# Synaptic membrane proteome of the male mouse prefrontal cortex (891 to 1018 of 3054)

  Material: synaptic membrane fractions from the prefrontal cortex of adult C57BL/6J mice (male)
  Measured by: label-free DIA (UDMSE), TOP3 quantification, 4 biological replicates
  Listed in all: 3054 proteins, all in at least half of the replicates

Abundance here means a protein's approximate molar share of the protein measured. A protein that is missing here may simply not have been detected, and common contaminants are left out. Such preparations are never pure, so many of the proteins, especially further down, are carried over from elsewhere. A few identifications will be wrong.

  Slc38a3 Sodium-coupled neutral amino acid transporter 3	300 ppm
  Vamp1 Vesicle-associated membrane protein 1	300 ppm
  Rnf214 RING finger protein 214	300 ppm
  Rps14 Small ribosomal subunit protein uS11	300 ppm
  Hapln1 Hyaluronan and proteoglycan link protein 1	300 ppm
  Mpst 3-mercaptopyruvate sulfurtransferase	300 ppm
  Hycc2 Hyccin 2	300 ppm
  Atp8a1 Phospholipid-transporting ATPase IA	300 ppm
  Arpc3 Actin-related protein 2/3 complex subunit 3	300 ppm
  Erc1 ELKS/Rab6-interacting/CAST family member 1	300 ppm
  Pitpna Phosphatidylinositol transfer protein alpha isoform	300 ppm
  Atg2b Autophagy-related protein 2 homolog B	300 ppm
  Scai Protein SCAI	300 ppm
  Syne2 Nesprin-2	300 ppm
  Ccdc88c Protein Daple	290 ppm
  Fus RNA-binding protein FUS	290 ppm
  Plpp3 Phospholipid phosphatase 3	290 ppm
  Lrrk2 Leucine-rich repeat serine/threonine-protein kinase 2	290 ppm
  Agap3 Arf-GAP with GTPase, ANK repeat and PH domain-containing protein 3	290 ppm
  Tfam Transcription factor A, mitochondrial	290 ppm
  Lyst Lysosomal-trafficking regulator	290 ppm
  Pgrmc1 Membrane-associated progesterone receptor component 1	290 ppm
  Caskin1 Caskin-1	290 ppm
  Rap1gap Rap1 GTPase-activating protein 1	290 ppm
  Hmgcl Hydroxymethylglutaryl-CoA lyase, mitochondrial	290 ppm
  Hnrnph1 Heterogeneous nuclear ribonucleoprotein H	290 ppm
  Pcyox1 Prenylcysteine oxidase 1	290 ppm
  Acta1 Actin, alpha skeletal muscle	290 ppm
  Myo18a Unconventional myosin-XVIIIa	290 ppm
  Myo5b Unconventional myosin-Vb	290 ppm
  Slc7a14 Solute carrier family 7 member 14	290 ppm
  Slc25a31 ADP/ATP translocase 4	290 ppm
  Mrpl12 Large ribosomal subunit protein bL12m	290 ppm
  Sacs Sacsin	290 ppm
  Kdm5d Lysine-specific demethylase 5D	290 ppm
  Pygb Glycogen phosphorylase, brain form	290 ppm
  Arhgef33 Rho guanine nucleotide exchange factor 33	290 ppm
  Trpm6 Transient receptor potential cation channel subfamily M member 6	290 ppm
  Endod1 Endonuclease domain-containing 1 protein	290 ppm
  Fam163b Protein FAM163B	290 ppm
  Acsl3 Fatty acid CoA ligase Acsl3	290 ppm
  Apoe Apolipoprotein E	280 ppm
  Cplane1 Ciliogenesis and planar polarity effector 1	280 ppm
  Me3 NADP-dependent malic enzyme, mitochondrial	280 ppm
  Stxbp5 Syntaxin-binding protein 5	280 ppm
  Txnrd2 Thioredoxin reductase 2, mitochondrial	280 ppm
  Cap2 Adenylyl cyclase-associated protein 2	280 ppm
  Hagh Hydroxyacylglutathione hydrolase, mitochondrial	280 ppm
  Dsp Desmoplakin	280 ppm
  Cntnap2 Contactin-associated protein-like 2	280 ppm
  Arl8a ADP-ribosylation factor-like protein 8A	280 ppm
  Arhgap21 Rho GTPase-activating protein 21	280 ppm
  Prrt1 Proline-rich transmembrane protein 1	280 ppm
  Hnrnpa3 Heterogeneous nuclear ribonucleoprotein A3	280 ppm
  Timm9 Mitochondrial import inner membrane translocase subunit Tim9	280 ppm
  Rpl6 Large ribosomal subunit protein eL6	280 ppm
  Usp34 Ubiquitin carboxyl-terminal hydrolase 34	280 ppm
  Slc4a8 Electroneutral sodium bicarbonate exchanger 1	280 ppm
  Scamp3 Secretory carrier-associated membrane protein 3	280 ppm
  Dnm3 Dynamin-3	280 ppm
  Cyrib CYFIP-related Rac1 interactor B	280 ppm
  Glrx5 Glutaredoxin-related protein 5, mitochondrial	280 ppm
  Rps16 Small ribosomal subunit protein uS9	280 ppm
  Rfc1 Replication factor C subunit 1	270 ppm
  Acsl1 Long-chain-fatty-acid--CoA ligase 1	270 ppm
  Lama1 Laminin subunit alpha-1	270 ppm
  Bdp1 Transcription factor TFIIIB component B'' homolog	270 ppm
  Mcat Malonyl-CoA-acyl carrier protein transacylase, mitochondrial	270 ppm
  Mki67 Proliferation marker protein Ki-67	270 ppm
  Ndufaf2 NADH dehydrogenase [ubiquinone] 1 alpha subcomplex assembly factor 2	270 ppm
  Fech Ferrochelatase, mitochondrial	270 ppm
  Acot7 Cytosolic acyl coenzyme A thioester hydrolase	270 ppm
  Tmem30a Cell cycle control protein 50A	270 ppm
  Timm23 Mitochondrial import inner membrane translocase subunit Tim23	270 ppm
  Gcsh Glycine cleavage system H protein, mitochondrial	270 ppm
  Cd47 Leukocyte surface antigen CD47	270 ppm
  Otub1 Ubiquitin thioesterase OTUB1	270 ppm
  Kiaa1549 UPF0606 protein KIAA1549	270 ppm
  Usp5 Ubiquitin carboxyl-terminal hydrolase 5	270 ppm
  Nherf1 Na(+)/H(+) exchange regulatory cofactor NHE-RF1	270 ppm
  Ccny Cyclin-Y	270 ppm
  Tspan2 Tetraspanin-2	270 ppm
  Lancl2 LanC-like protein 2	270 ppm
  Por NADPH--cytochrome P450 reductase	270 ppm
  Syt12 Synaptotagmin-12	270 ppm
  Cisd2 CDGSH iron-sulfur domain-containing protein 2	270 ppm
  Vps35 Vacuolar protein sorting-associated protein 35	260 ppm
  Syn3 Synapsin-3	260 ppm
  Ugp2 UTP--glucose-1-phosphate uridylyltransferase	260 ppm
  Prdx6 Peroxiredoxin-6	260 ppm
  Rpl13a Large ribosomal subunit protein uL13	260 ppm
  Rps4x Small ribosomal subunit protein eS4	260 ppm
  Ddx1 ATP-dependent RNA helicase DDX1	260 ppm
  Adck1 AarF domain-containing protein kinase 1	260 ppm
  Tpt1 Translationally-controlled tumor protein	260 ppm
  Ehd3 EH domain-containing protein 3	260 ppm
  Gas7 Growth arrest-specific protein 7	260 ppm
  Lrrc59 Leucine-rich repeat-containing protein 59	260 ppm
  Rpl18 Large ribosomal subunit protein eL18	260 ppm
  Shisa9 Protein shisa-9	260 ppm
  Kras GTPase KRas	260 ppm
  Acaa1a 3-ketoacyl-CoA thiolase A, peroxisomal	260 ppm
  Fasn Fatty acid synthase	260 ppm
  Dnajb11 DnaJ homolog subfamily B member 11	260 ppm
  Tmx2 Thioredoxin-related transmembrane protein 2	260 ppm
  Eif4a1 Eukaryotic initiation factor 4A-I	260 ppm
  Ptges2 Prostaglandin E synthase 2	260 ppm
  Slc4a1 Band 3 anion transport protein	260 ppm
  Hccs Holocytochrome c-type synthase	260 ppm
  Stip1 Stress-induced-phosphoprotein 1	260 ppm
  Mark2 Serine/threonine-protein kinase MARK2	260 ppm
  Acad8 Isobutyryl-CoA dehydrogenase, mitochondrial	260 ppm
  Ptms Parathymosin	260 ppm
  Atrx Transcriptional regulator ATRX	260 ppm
  Grm2 Metabotropic glutamate receptor 2	260 ppm
  Emc2 ER membrane protein complex subunit 2	260 ppm
  L2hgdh L-2-hydroxyglutarate dehydrogenase, mitochondrial	260 ppm
  Diras2 GTP-binding protein Di-Ras2	260 ppm
  Strn4 Striatin-4	260 ppm
  Eif5a Eukaryotic translation initiation factor 5A-1	260 ppm
  Arhgap30 Rho GTPase-activating protein 30	260 ppm
  Syt7 Synaptotagmin-7	260 ppm
  Gabrb2 Gamma-aminobutyric acid receptor subunit beta-2	260 ppm
  Cpt1a Carnitine O-palmitoyltransferase 1, liver isoform	260 ppm
  Kcnb1 Potassium voltage-gated channel subfamily B member 1	260 ppm
  Cdk5 Cyclin-dependent kinase 5	260 ppm
  Ppid Peptidyl-prolyl cis-trans isomerase D	260 ppm
  Timm17b Mitochondrial import inner membrane translocase subunit Tim17-B	260 ppm